# Nuclear movement protein nudc (nudc) in Schizosaccharomyces pombe

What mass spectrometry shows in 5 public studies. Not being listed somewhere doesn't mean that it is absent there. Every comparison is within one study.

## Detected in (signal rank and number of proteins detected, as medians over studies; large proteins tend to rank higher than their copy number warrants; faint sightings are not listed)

• cultured cells | rank 1300 of 2400 (3 studies, 1000 to 1300)

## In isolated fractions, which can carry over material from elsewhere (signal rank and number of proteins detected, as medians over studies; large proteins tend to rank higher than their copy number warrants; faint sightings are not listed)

• cultured cells, culture medium | rank 580 of 2800 (1 study)

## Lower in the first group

• fission yeast p41-nmt1:slp1 cells grown in EMM; thiamine (4 h, slp1 repression) vs 0 h: 1.5x (n=4)
• fission yeast p41-nmt1:slp1 cells grown in EMM; thiamine (5 h, slp1 repression) vs 0 h: 1.7x (n=4)
• Schizosaccharomyces pombe whole-cell lysates; phosphate-free medium for 24 h vs before starvation: 1.5x